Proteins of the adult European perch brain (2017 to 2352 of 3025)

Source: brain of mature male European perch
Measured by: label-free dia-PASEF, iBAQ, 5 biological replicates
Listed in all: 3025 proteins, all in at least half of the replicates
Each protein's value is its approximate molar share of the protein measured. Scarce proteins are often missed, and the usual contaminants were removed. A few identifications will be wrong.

rank	id	protein	share (ppm)	seen_in
2017	EPR50_G00222070	PDZ domain-containing protein	7.4	5/5
2018	A0A6A5F1W5	Cysteine protease	7.4	4/5
2019	PFLUV_G00098640	Glycoside hydrolase family 65 central catalytic domain-containing protein	7.4	5/5
2020	PFLUV_G00153550	KIAA1522	7.4	5/5
2021	A0A6A5EBL4	Unconventional myosin-IXa-like	7.4	5/5
2022	PFLUV_G00198150	Uncharacterized protein	7.4	5/5
2023	A0A484D926	Cytohesin Ubiquitin Protein Inducing domain-containing protein	7.4	5/5
2024	A0A6A5FKG4	procollagen-proline 3-dioxygenase	7.4	5/5
2025	PFLUV_G00217250	Cilia- and flagella-associated protein 61 N-terminal domain-containing protein	7.4	5/5
2026	PFLUV_G00066880	Cytospin-A	7.4	5/5
2027	A0A6A5EN68	RING-type E3 ubiquitin transferase	7.4	5/5
2028	PFLUV_G00210930	Protein kinase domain-containing protein	7.4	5/5
2029	A0A484CGU6	Adhesion G protein-coupled receptor L1	7.3	5/5
2030	A0A6A5F1L9	Anion exchange protein	7.3	5/5
2031	A0A6A5DVF3	Carboxylesterase type B domain-containing protein	7.3	5/5
2032	EPR50_G00052320	SH2 domain-containing protein	7.3	4/5
2033	PFLUV_G00236800	DUF4592 domain-containing protein	7.3	5/5
2034	EPR50_G00213900	Phosphodiesterase	7.3	5/5
2035	A0A6A5EJK0	PDZ domain-containing protein	7.3	5/5
2036	A0A6A5FH33	Rae1 protein homolog	7.3	3/5
2037	A0A6A5FB82	Translation elongation factor EF1B beta/delta subunit guanine nucleotide exchange domain-containing protein	7.3	5/5
2038	A0A6A5E4R4	Progesterone immunomodulatory binding factor 1	7.3	5/5
2039	A0A6A5F9W1	Protein ECT2	7.3	4/5
2040	A0A6A5ELV2	Kinesin motor domain-containing protein	7.3	5/5
2041	EPR50_G00058220	Methanethiol oxidase	7.3	5/5
2042	A0A6A5EP47	Inhibitor of nuclear factor kappa-B kinase subunit alpha	7.3	5/5
2043	A0A6A5EQD0	Rho guanine nucleotide exchange factor 2	7.3	5/5
2044	EPR50_G00214990	ubiquitinyl hydrolase 1	7.3	5/5
2045	A0A6A5F8R1	Ubiquitin carboxyl-terminal hydrolase	7.2	5/5
2046	A0A484DFM0	Ubiquitin carboxyl-terminal hydrolase	7.2	5/5
2047	A0A6A5EU21	UDENN domain-containing protein	7.2	5/5
2048	A0A6A5FLN3	Collagen type II alpha 1 chain	7.2	5/5
2049	A0A484DQB7	Secretory phospholipase A2 receptor	7.2	5/5
2050	PFLUV_G00134170	Leucine-rich repeat and coiled-coil domain-containing protein 1	7.2	5/5
2051	PFLUV_G00228950	Protein Jade-1	7.2	5/5
2052	A0A484CRF7	RING-type domain-containing protein	7.2	4/5
2053	A0A6A5F5J5	Ribosomal protein S6 kinase	7.2	5/5
2054	PFLUV_G00204440	non-specific serine/threonine protein kinase	7.2	5/5
2055	A0A484DE01	AAA+ ATPase domain-containing protein	7.2	5/5
2056	EPR50_G00065460	Kinesin-like protein	7.2	4/5
2057	EPR50_G00084040	NEDD4-binding protein 1	7.2	5/5
2058	A0A6A5FCP3	Ras-GEF domain-containing protein	7.2	5/5
2059	A0A484D5Y1	SAM domain-containing protein	7.2	5/5
2060	PFLUV_G00026730	GLTSCR protein conserved domain-containing protein	7.2	5/5
2061	A0A6A5F393	Guanine nucleotide exchange factor DBS	7.1	4/5
2062	A0A6A5E5A4	Laminin G domain-containing protein	7.1	5/5
2063	A0A6A5DP48	ABC transporter domain-containing protein	7.1	4/5
2064	A0A6A5DYZ8	Coiled-coil domain-containing protein 149	7.1	5/5
2065	A0A6A5E9J9	Mitogen-activated protein kinase kinase kinase kinase	7.1	4/5
2066	PFLUV_G00070740	Calponin-homology (CH) domain-containing protein	7.1	4/5
2067	A0A6A5ER56	Rho guanine nucleotide exchange factor 12-like	7.1	5/5
2068	A0A6A5F8Q0	EF-hand domain-containing protein	7.1	5/5
2069	EPR50_G00019590	Regulator of G-protein signaling 12b	7.1	5/5
2070	A0A484CC34	THAP domain-containing protein 1	7.1	5/5
2071	A0A484C3F7	E3 ubiquitin-protein ligase	7.1	5/5
2072	A0A484C9R3	Dystrobrevin	7.1	4/5
2073	EPR50_G00076940	Rho-GAP domain-containing protein	7.1	5/5
2074	A0A484C2B9	CENP-T/Histone H4 histone fold domain-containing protein	7.1	4/5
2075	A0A484CDY8	Actin-binding LIM protein 2	7.1	5/5
2076	EPR50_G00047800	Tankyrase 1-binding protein C-terminal domain-containing protein	7.1	5/5
2077	A0A6A5EDT3	Regulating synaptic membrane exocytosis 2	7.1	5/5
2078	A0A6A5F0F9	Oxysterol-binding protein	7.1	5/5
2079	A0A484CSA2	non-specific serine/threonine protein kinase	7	5/5
2080	PFLUV_G00144010	VWFA domain-containing protein	7	5/5
2081	A0A6A5EMS0	FERM domain-containing protein	7	5/5
2082	A0A6A5F7U3	GYF domain-containing protein	7	5/5
2083	A0A6A5EDG6	Nuclear pore complex protein Nup93	7	4/5
2084	A0A6A5E1T7	Centrosome and spindle pole-associated protein 1	7	5/5
2085	A0A6A5EH29	E3 ubiquitin-protein ligase	7	5/5
2086	PFLUV_G00234840	FHA domain-containing protein	7	5/5
2087	A0A6A5ED44	non-specific serine/threonine protein kinase	7	5/5
2088	EPR50_G00206990	Spectrin beta chain	7	5/5
2089	A0A6A5ED17	Centrosomal protein CCDC61	7	4/5
2090	PFLUV_G00260210	Cadherin-like beta sandwich domain-containing protein	7	4/5
2091	A0A6A5EYC6	Selenoprotein J	7	3/5
2092	EPR50_G00020170	Ion transport domain-containing protein	7	5/5
2093	A0A6A5ELU7	Importin N-terminal domain-containing protein	7	5/5
2094	A0A6A5FIK8	Ribosome-binding protein 1	6.9	5/5
2095	A0A6A5FEF1	Kinesin-like protein	6.9	5/5
2096	A0A6A5F327	Adenylate kinase 8	6.9	3/5
2097	PFLUV_G00052660	Polycomb group protein ASXL1	6.9	5/5
2098	A0A484D2D9	NAD(P)H oxidase (H2O2-forming)	6.9	5/5
2099	A0A6A5FK23	Kinesin-like protein	6.9	5/5
2100	A0A484DM61	non-specific serine/threonine protein kinase	6.9	4/5
2101	A0A6A5E0I4	Neurabin-1	6.9	5/5
2102	A0A6A5FS02	Rho GTPase-activating protein 10	6.9	5/5
2103	PFLUV_G00258480	Uncharacterized protein	6.9	5/5
2104	A0A6A5E4N8	Mismatch repair endonuclease PMS2	6.9	5/5
2105	PFLUV_G00181720	DUF4795 domain-containing protein	6.9	5/5
2106	A0A6A5FHR5	RUN domain-containing protein	6.9	5/5
2107	A0A6A5F1A1	RNA helicase	6.8	5/5
2108	A0A6A5E4G9	Sulfotransferase	6.8	3/5
2109	A0A6A5ECI5	Tetratricopeptide repeat protein 7 N-terminal domain-containing protein	6.8	5/5
2110	PFLUV_G00127140	Cadherin domain-containing protein	6.8	5/5
2111	A0A6A5EWL3	Plastin-3	6.8	4/5
2112	A0A484DFU2	SLIT-ROBO Rho GTPase-activating protein 2	6.8	4/5
2113	A0A6A5ECY7	Protein kinase domain-containing protein	6.8	5/5
2114	A0A484CM90	Protein kinase domain-containing protein	6.8	5/5
2115	A0A6A5E500	Sema domain-containing protein	6.8	5/5
2116	A0A6A5F1X1	Fibronectin type-III domain-containing protein	6.8	5/5
2117	A0A6A5EAM5	HP domain-containing protein	6.8	4/5
2118	EPR50_G00180160	Coiled-coil serine-rich protein 2a	6.8	5/5
2119	A0A484C3R8	SH3 domain-containing protein	6.8	5/5
2120	A0A484D556	Intraflagellar transport protein 122 homolog	6.7	5/5
2121	EPR50_G00085780	PHD and RING finger domain-containing protein 1	6.7	5/5
2122	PFLUV_G00011680	Collagen alpha-1(XVII) chain-like	6.7	5/5
2123	A0A6A5EF86	Helicase-like transcription factor	6.7	5/5
2124	EPR50_G00136910	PH domain-containing protein	6.7	4/5
2125	A0A6A5F911	Protein kinase C delta type	6.7	5/5
2126	A0A6A5DXR1	Thioredoxin domain-containing protein	6.7	3/5
2127	A0A6A5FRT4	ELMO domain-containing protein	6.6	3/5
2128	EPR50_G00048110	Calcineurin-binding protein cabin-1 MEF2-binding domain-containing protein	6.6	5/5
2129	A0A6A5FDD3	HAP1 N-terminal domain-containing protein	6.6	5/5
2130	A0A6A5E2M2	Glutamate receptor	6.6	5/5
2131	A0A6A5FDZ7	Sodium/potassium-transporting ATPase subunit alpha	6.6	5/5
2132	EPR50_G00114530	Tubulin polyglutamylase TTLL4	6.6	4/5
2133	A0A484D098	Tyrosine-protein kinase	6.6	5/5
2134	A0A6A5FE65	Glutamate receptor	6.6	4/5
2135	A0A6A5FP58	adenylate cyclase	6.6	5/5
2136	A0A6A5FSK5	Sodium channel and clathrin linker 1	6.6	4/5
2137	A0A6A5EF34	Alanine--glyoxylate aminotransferase 2, mitochondrial	6.6	3/5
2138	A0A484C4Y4	C2 domain-containing protein	6.6	4/5
2139	A0A6A5DWM1	Phospholipid-transporting ATPase	6.6	5/5
2140	PFLUV_G00117700	Lactosylceramide alpha-2,3-sialyltransferase	6.5	3/5
2141	A0A6A5ELF6	CARD domain-containing protein	6.5	5/5
2142	A0A484C940	Striatin N-terminal domain-containing protein	6.5	4/5
2143	A0A484CP08	GTF2I repeat domain containing 1	6.5	5/5
2144	A0A484C7K1	Ig-like domain-containing protein	6.5	5/5
2145	A0A6A5EEK7	Cerebellar degeneration-related protein 2-like	6.5	3/5
2146	A0A6A5DPE6	F-box domain-containing protein	6.5	4/5
2147	PFLUV_G00146390	Synaptotagmin-like protein 5	6.5	4/5
2148	A0A6A5EV71	26S proteasome non-ATPase regulatory subunit 13	6.5	4/5
2149	A0A6A5EY09	Alpha-mannosidase	6.5	5/5
2150	EPR50_G00207330	Ensconsin-like	6.5	5/5
2151	A0A6A5E0Q7	Glycerol-3-phosphate acyltransferase 1, mitochondrial	6.5	4/5
2152	EPR50_G00172720	Myosin motor domain-containing protein	6.5	5/5
2153	A0A484CER5	Tubby C-terminal domain-containing protein	6.5	5/5
2154	A0A484DJJ7	Alpha-mannosidase	6.5	5/5
2155	EPR50_G00244200	Uncharacterized protein	6.5	4/5
2156	EPR50_G00195410	RNase NYN domain-containing protein	6.5	5/5
2157	EPR50_G00091730	Cortactin-binding protein 2	6.5	5/5
2158	A0A6A5ETL9	Ubiquitin carboxyl-terminal hydrolase	6.5	3/5
2159	PFLUV_G00236790	Beta/gamma crystallin 'Greek key' domain-containing protein	6.5	4/5
2160	A0A484DDH4	Ubiquitin carboxyl-terminal hydrolase 48	6.5	4/5
2161	PFLUV_G00216370	Centromere protein J C-terminal domain-containing protein	6.4	5/5
2162	A0A6A5F366	Tensin-3-like	6.4	5/5
2163	PFLUV_G00248160	Myosin tail domain-containing protein	6.4	5/5
2164	A0A6A5FH70	Patatin-like phospholipase domain containing 6	6.4	5/5
2165	A0A6A5E3W0	Extended synaptotagmin-2	6.4	5/5
2166	A0A6A5E758	DNA ligase	6.4	5/5
2167	PFLUV_G00168700	Collagen IV NC1 domain-containing protein	6.4	5/5
2168	A0A6A5DQN3	SH3 and cysteine-rich domain-containing protein	6.4	4/5
2169	PFLUV_G00259020	SAM domain-containing protein	6.4	4/5
2170	A0A484CH97	SH3 domain-containing protein	6.4	5/5
2171	A0A484C4P4	T-lymphoma invasion and metastasis-inducing protein 2	6.4	5/5
2172	A0A484D367	Bicaudal D homolog 1a	6.3	5/5
2173	EPR50_G00244410	Adenomatous polyposis coli protein basic domain-containing protein	6.3	5/5
2174	A0A484C199	Ion transport domain-containing protein	6.3	4/5
2175	A0A484CG75	EMILIN-1	6.3	5/5
2176	PFLUV_G00162260	Ankyrin-2-like	6.3	5/5
2177	A0A484DKM0	histone acetyltransferase	6.3	5/5
2178	A0A6A5F190	CUB domain-containing protein	6.3	5/5
2179	A0A6A5ECS3	WD repeat-containing protein 44	6.3	4/5
2180	RTEL1	Regulator of telomere elongation helicase 1	6.3	4/5
2181	A0A6A5FS21	General vesicular transport factor p115	6.3	4/5
2182	PFLUV_G00244020	VWFA domain-containing protein	6.3	5/5
2183	EPR50_G00207680	C2H2-type domain-containing protein	6.3	5/5
2184	A0A6A5EBI4	PH domain-containing protein	6.3	4/5
2185	A0A484CXC2	Dedicator of cytokinesis protein 2	6.3	5/5
2186	EPR50_G00227450	SAM domain-containing protein	6.3	4/5
2187	A0A6A5FCW1	MYND-type domain-containing protein	6.3	4/5
2188	PFLUV_G00148640	BTB domain-containing protein	6.3	4/5
2189	A0A6A5E3Z3	Myosin motor domain-containing protein	6.3	5/5
2190	A0A6A5ED30	Sema domain-containing protein	6.3	5/5
2191	A0A6A5F7X7	Rhophilin-1	6.3	3/5
2192	A0A6A5EVJ5	Transmembrane protein 132E	6.3	5/5
2193	EPR50_G00106320	BCL-6 corepressor PCGF1 binding domain-containing protein	6.2	5/5
2194	EPR50_G00057340	Regulator of G-protein signaling 3	6.2	5/5
2195	A0A6A5FR94	protein kinase C	6.2	4/5
2196	A0A6A5EPS4	Alpha-mannosidase	6.2	4/5
2197	A0A484CLY7	Vacuolar protein sorting-associated protein 51 homolog	6.2	5/5
2198	A0A484DPH1	PiggyBac transposable element-derived protein domain-containing protein	6.2	5/5
2199	A0A484DBP0	Sema domain-containing protein	6.2	5/5
2200	A0A484DHQ1	VWFA domain-containing protein	6.2	3/5
2201	A0A6A5DWP3	PH domain-containing protein	6.2	5/5
2202	A0A6A5EUS2	FYVE and coiled-coil domain-containing protein 1	6.2	5/5
2203	PFLUV_G00075370	Uncharacterized protein	6.2	4/5
2204	PFLUV_G00210690	Centrosomal protein of 128 kDa	6.1	5/5
2205	PFLUV_G00190350	Argininosuccinate lyase	6.1	3/5
2206	A0A484DF01	Peptidase M12B domain-containing protein	6.1	5/5
2207	A0A6A5FRA1	Structural maintenance of chromosomes protein	6.1	5/5
2208	A0A6A5EPK3	Uncharacterized protein	6.1	5/5
2209	A0A6A5EE97	C2H2-type domain-containing protein	6.1	5/5
2210	A0A6A5EPN5	Myosin motor domain-containing protein	6.1	5/5
2211	PFLUV_G00132660	Uncharacterized protein	6.1	5/5
2212	A0A6A5F5S0	Peptidase S1 domain-containing protein	6.1	4/5
2213	EPR50_G00065200	UDENN domain-containing protein	6.1	5/5
2214	A0A484DME6	Replication factor C subunit 1	6.1	5/5
2215	PFLUV_G00229580	Papilin	6.1	5/5
2216	A0A6A5FMK3	Cadherin domain-containing protein	6.1	5/5
2217	EPR50_G00025380	Rap-GAP domain-containing protein	6.1	5/5
2218	A0A6A5DVS5	Ubinuclein middle domain-containing protein	6.1	4/5
2219	A0A6A5EYX5	Telomerase reverse transcriptase	6.1	4/5
2220	A0A6A5EYX2	Myosin motor domain-containing protein	6.1	5/5
2221	A0A484CBE7	EF-hand domain-containing protein	6.1	5/5
2222	A0A6A5EIN5	TBC1 domain family member 8B	6.1	5/5
2223	A0A6A5EYE3	GATA-type domain-containing protein	6.1	5/5
2224	A0A484DMU7	FIP-RBD domain-containing protein	6.1	5/5
2225	EPR50_G00113480	Enhancer of polycomb homolog	6	5/5
2226	A0A484DNV7	Tripeptidyl-peptidase 2	6	5/5
2227	A0A484D6D5	Uncharacterized protein	6	5/5
2228	A0A6A5DWC3	Nidogen	6	4/5
2229	A0A6A5EUS4	Ion transport domain-containing protein	6	5/5
2230	A0A6A5E2S8	Unconventional myosin-X-like	6	5/5
2231	EPR50_G00053340	RNA uridylyltransferase	6	5/5
2232	A0A484C5E2	V-SNARE coiled-coil homology domain-containing protein	6	4/5
2233	PFLUV_G00103850	non-specific protein-tyrosine kinase	6	5/5
2234	A0A484C9P4	C2H2-type domain-containing protein	6	5/5
2235	A0A6A5F947	Phospholipid-transporting ATPase	6	5/5
2236	A0A6A5E3M6	PDZ domain-containing protein	6	4/5
2237	PFLUV_G00029310	DNA damage-binding protein 1	6	5/5
2238	EPR50_G00060940	CARD domain-containing protein	6	5/5
2239	PFLUV_G00159570	Fibrillar collagen NC1 domain-containing protein	6	4/5
2240	PFLUV_G00231800	ELK domain-containing protein	6	5/5
2241	A0A6A5EIC6	K Homology domain-containing protein	6	5/5
2242	A0A484CBK7	Eukaryotic translation initiation factor 3 subunit A	5.9	4/5
2243	A0A6A5EYV6	PDZ domain-containing protein	5.9	5/5
2244	A0A484DEA2	Uncharacterized protein	5.9	3/5
2245	A0A6A5E3V3	F5/8 type C domain-containing protein	5.9	4/5
2246	A0A6A5EF92	Uncharacterized protein	5.9	5/5
2247	PFLUV_G00056260	Uncharacterized protein	5.9	3/5
2248	PFLUV_G00212320	Intersectin-2	5.9	5/5
2249	A0A6A5FG46	LEM domain-containing protein	5.9	4/5
2250	A0A484CPI0	Neuronal tyrosine-phosphorylated phosphoinositide-3-kinase adapter N-terminal domain-containing protein	5.9	5/5
2251	A0A6A5FL21	HP domain-containing protein	5.9	3/5
2252	A0A484CI24	C2H2-type domain-containing protein	5.9	5/5
2253	A0A6A5EE45	Guanine nucleotide exchange factor VAV2	5.9	4/5
2254	A0A484CW56	ATP-dependent RNA helicase	5.9	5/5
2255	PFLUV_G00036100	Lymphocyte-specific protein 1-like	5.9	4/5
2256	A0A484D2Y9	Hermansky-Pudlak syndrome 5 protein homolog	5.9	5/5
2257	A0A6A5DZC4	Cadherin-like beta sandwich domain-containing protein	5.9	4/5
2258	A0A6A5F117	HMG box domain-containing protein	5.9	5/5
2259	PFLUV_G00148940	Trichohyalin-like	5.9	5/5
2260	A0A484BYI8	FERM and PDZ domain-containing protein 4	5.9	5/5
2261	A0A6A5EER1	Guanylate kinase-like domain-containing protein	5.9	5/5
2262	A0A6A5EL41	C2H2-type domain-containing protein	5.9	4/5
2263	A0A484BYB2	Abnormal spindle-like microcephaly-associated protein ASH domain-containing protein	5.9	3/5
2264	A0A6A5EGS1	A kinase (PRKA) anchor protein 6	5.8	5/5
2265	A0A6A5F4Z9	Ras-GAP domain-containing protein	5.8	5/5
2266	EPR50_G00125890	SH3 domain-containing protein	5.8	5/5
2267	A0A6A5F2X5	Pumilio homolog 1	5.8	5/5
2268	PFLUV_G00134640	Protein THEM6	5.8	4/5
2269	A0A484DNS2	PPM-type phosphatase domain-containing protein	5.8	5/5
2270	A0A484D331	Tyrosine-protein kinase receptor	5.8	5/5
2271	PFLUV_G00077830	Regulator of G-protein signaling 3	5.8	4/5
2272	A0A484CU71	Kinesin-like protein	5.8	4/5
2273	A0A6A5F066	Uncharacterized protein	5.8	5/5
2274	PFLUV_G00272540	Large ribosomal subunit protein eL31	5.8	5/5
2275	PFLUV_G00251840	Rho guanine nucleotide exchange factor 4	5.8	4/5
2276	A0A6A5E900	CAAX prenyl protease	5.8	3/5
2277	A0A484DMT6	Tyrosine-protein kinase receptor	5.8	5/5
2278	A0A6A5FG78	Sushi domain-containing protein 1	5.8	3/5
2279	A0A484CPW6	Histone-lysine N-methyltransferase ASH1L	5.8	5/5
2280	PFLUV_G00175300	Voltage-dependent P/Q-type calcium channel subunit alpha-1A	5.8	5/5
2281	EPR50_G00054610	Uncharacterized protein	5.8	4/5
2282	EPR50_G00105570	Uncharacterized protein	5.7	5/5
2283	EPR50_G00124670	Uncharacterized protein	5.7	4/5
2284	A0A484CVG6	Cyclic nucleotide-binding domain-containing protein	5.7	4/5
2285	A0A6A5EZS5	Cullin family profile domain-containing protein	5.7	4/5
2286	A0A6A5EHP6	Acyl-coenzyme A oxidase	5.7	3/5
2287	A0A6A5E685	TOG domain-containing protein	5.7	4/5
2288	A0A6A5F231	C2H2-type domain-containing protein	5.7	5/5
2289	PFLUV_G00223490	RRM domain-containing protein	5.7	5/5
2290	A0A484D5L1	HAT C-terminal dimerisation domain-containing protein	5.7	5/5
2291	A0A6A5FJ86	Interferon-induced GTP-binding protein Mx	5.7	4/5
2292	A0A6A5EUM2	Fibrillar collagen NC1 domain-containing protein	5.7	5/5
2293	A0A484D5H0	Cystic fibrosis transmembrane conductance regulator	5.7	5/5
2294	A0A6A5DTX8	UNC80 domain-containing protein	5.7	5/5
2295	A0A484CCD8	DNA mismatch repair protein	5.7	5/5
2296	A0A484CDF1	non-specific serine/threonine protein kinase	5.7	4/5
2297	A0A6A5FA99	Alpha-aminoadipic semialdehyde synthase, mitochondrial	5.7	4/5
2298	A0A484CYP0	Protein kibra	5.6	5/5
2299	PFLUV_G00026390	PHD finger protein 12	5.6	4/5
2300	EPR50_G00012770	Spindle assembly checkpoint component MAD1	5.6	4/5
2301	A0A6A5E476	HTH La-type RNA-binding domain-containing protein	5.6	3/5
2302	A0A6A5ETC6	JmjC domain-containing protein	5.6	4/5
2303	A0A6A5EGX5	CAP-Gly domain-containing protein	5.6	5/5
2304	PFLUV_G00204460	Zmp:0000000846	5.6	4/5
2305	A0A6A5EJJ5	CKK domain-containing protein	5.6	5/5
2306	A0A6A5F292	Cation-transporting P-type ATPase N-terminal domain-containing protein	5.6	5/5
2307	A0A484DA43	RBR-type E3 ubiquitin transferase	5.6	5/5
2308	A0A484C3W9	DUF255 domain-containing protein	5.6	4/5
2309	A0A484DLT3	BTB domain-containing protein	5.6	4/5
2310	A0A6A5F1H2	Plectin	5.6	5/5
2311	EPR50_G00178040	DNA excision repair protein ERCC-6	5.6	4/5
2312	A0A6A5E2N0	Fibronectin type-III domain-containing protein	5.6	4/5
2313	A0A484CNU3	Phosphatidic acid phosphatase type 2/haloperoxidase domain-containing protein	5.6	4/5
2314	A0A6A5EI25	PCI domain-containing protein	5.6	3/5
2315	EPR50_G00094800	AIG1-type G domain-containing protein	5.5	4/5
2316	A0A6A5EU56	E3 ubiquitin-protein ligase UHRF1	5.5	5/5
2317	A0A6A5EI39	Disintegrin domain-containing protein	5.5	4/5
2318	EPR50_G00220010	Microtubule-associated protein	5.5	5/5
2319	A0A484DQE8	SAM domain-containing protein	5.5	4/5
2320	A0A484C3Q2	HAP1 N-terminal domain-containing protein	5.5	4/5
2321	A0A6A5ELA6	Dynein regulatory complex protein 1	5.5	5/5
2322	A0A6A5EU74	Nucleoporin NUP188	5.5	5/5
2323	A0A6A5EIH7	DUF4200 domain-containing protein	5.5	3/5
2324	A0A6A5FRY2	Winged helix Storkhead-box1 domain-containing protein	5.5	5/5
2325	A0A484CC18	Collagen alpha-1(XVII) chain-like	5.5	5/5
2326	A0A484C660	protein-tyrosine-phosphatase	5.5	5/5
2327	PFLUV_G00205700	Myosin motor domain-containing protein	5.5	5/5
2328	A0A6A5F7G7	C2H2-type domain-containing protein	5.5	5/5
2329	PFLUV_G00179710	Mannose receptor, C type 2	5.5	4/5
2330	EPR50_G00033140	Uncharacterized protein	5.5	3/5
2331	A0A6A5F6L9	phosphatidylinositol-3-phosphatase	5.4	4/5
2332	PFLUV_G00235210	ARID domain-containing protein	5.4	5/5
2333	A0A484DGL1	Uncharacterized protein	5.4	5/5
2334	A0A484D980	Cingulin	5.4	5/5
2335	PFLUV_G00076090	Vinexin-like	5.4	3/5
2336	A0A6A5DYQ8	Fibrillar collagen NC1 domain-containing protein	5.4	5/5
2337	A0A484CL27	non-specific serine/threonine protein kinase	5.4	3/5
2338	PFLUV_G00172880	Phosphoinositide 3-kinase regulatory subunit 5	5.4	4/5
2339	A0A6A5EFV2	VWFA domain-containing protein	5.4	5/5
2340	PFLUV_G00060250	Coiled-coil domain-containing protein 30	5.4	5/5
2341	PFLUV_G00002640	Aminopeptidase puromycin sensitive	5.4	4/5
2342	A0A484CNU7	Contactin associated protein like 3	5.4	4/5
2343	A0A484DDN8	Peptidase C80 domain-containing protein	5.4	5/5
2344	A0A6A5E283	J domain-containing protein	5.4	5/5
2345	A0A6A5E7W3	SLIT-ROBO Rho GTPase-activating protein 1	5.4	5/5
2346	PFLUV_G00218730	Cullin family profile domain-containing protein	5.4	4/5
2347	PFLUV_G00192480	CCDC66 domain-containing protein	5.4	4/5
2348	A0A6A5F3F4	Coronin	5.4	3/5
2349	EPR50_G00065310	Ubiquitin carboxyl-terminal hydrolase MINDY	5.4	3/5
2350	A0A484CH78	Importin N-terminal domain-containing protein	5.4	5/5
2351	PFLUV_G00011720	SH3 and PX domain-containing protein 2A	5.3	5/5
2352	A0A484CN86	PH domain-containing protein	5.3	5/5